## Cytochrome P450 6g1 (Cyp6g1) in Drosophila melanogaster [Q9V674]

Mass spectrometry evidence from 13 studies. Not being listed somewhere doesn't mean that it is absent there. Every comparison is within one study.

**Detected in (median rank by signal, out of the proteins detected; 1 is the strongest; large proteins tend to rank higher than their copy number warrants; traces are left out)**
prepupa; #1100 of 6900 (1 study)
larva; #1100 of 5100 (2 studies, 400 to 1700)
midgut; #570 of 1400 (2 studies, 180 to 950)
head; #1100 of 4600 (4 studies, 640 to 2000)
whole body; #1100 of 3100 (3 studies, 590 to 1900)
flight muscle; #1200 of 2200 (1 study)
female reproductive tract; #1100 of 1700 (1 study)

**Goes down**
POLγ exonuclease-deficient mtDNA mutator vs tamas wild-type control — whole third instar Drosophila melanogaster larvae — 2.1-fold (n=4)
Lsp2 knockdown vs control — Drosophila melanogaster prepupae — 1.5-fold (n=6)

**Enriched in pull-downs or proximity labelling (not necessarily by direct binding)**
Golgi Mgat2-TurboID vs cytosolic V5-TurboID labeling — NeutrAvidin pull-downs of biotinylated proteins from fat body of Drosophila melanogaster larvae 6 h after wing imaginal disc ablation — 3.2-fold (n=3)
ER BirA*G3-ER vs cytosolic V5-TurboID labeling — NeutrAvidin pull-downs of biotinylated proteins from fat body of Drosophila melanogaster larvae 6 h after wing imaginal disc ablation — 3.9-fold (n=3)